Drosophila melanogaster Aldehyde dehydrogenase (Aldh-III)

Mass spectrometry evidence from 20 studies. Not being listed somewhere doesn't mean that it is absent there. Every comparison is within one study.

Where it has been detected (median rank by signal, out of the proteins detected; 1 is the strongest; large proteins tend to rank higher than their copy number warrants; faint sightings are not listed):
• midgut — rank 130 of 1400 (3 studies, 130 to 610)
• prepupa — rank 410 of 6900 (1 study)
• larva — rank 450 of 5100 (2 studies, 360 to 550)
• whole body — rank 420 of 3100 (3 studies, 330 to 880)
• flight muscle — rank 400 of 2200 (1 study)
• head — rank 650 of 5300 (3 studies, 290 to 860)
• testis — rank 810 of 5700 (1 study)
• S2R+ cells — rank 740 of 4200 (1 study)
• female reproductive tract — rank 470 of 1700 (1 study)
• embryo — rank 750 of 1600 (1 study)
• male accessory gland — rank 720 of 1500 (1 study)

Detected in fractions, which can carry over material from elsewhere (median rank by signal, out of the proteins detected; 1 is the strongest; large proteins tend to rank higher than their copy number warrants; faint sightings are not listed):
• S2 cells, lipid droplets — rank 250 of 4100 (1 study)
• L2-4 cells, membranes — rank 290 of 3900 (1 study)
• L2-4 cells, final pellet — rank 280 of 3300 (1 study)
• L2-4 cells, soluble nuclear extract — rank 370 of 3800 (1 study)
• L2-4 cells, chromatin — rank 470 of 3400 (1 study)
• Kc167 cells, nucleus — rank 530 of 3600 (1 study)
• L2-4 cells, cytoplasm — rank 960 of 3300 (1 study)

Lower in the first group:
• P. entomophila infection (16 h) vs uninfected, in dissected guts of adult female Drosophila melanogaster: 2.1× (n=5)

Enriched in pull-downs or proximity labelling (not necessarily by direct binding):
• Zuc IP vs OreR control IP, in immunoprecipitates from DTME-crosslinked ovaries of Drosophila melanogaster: quantified only in Zuc IP (n=3)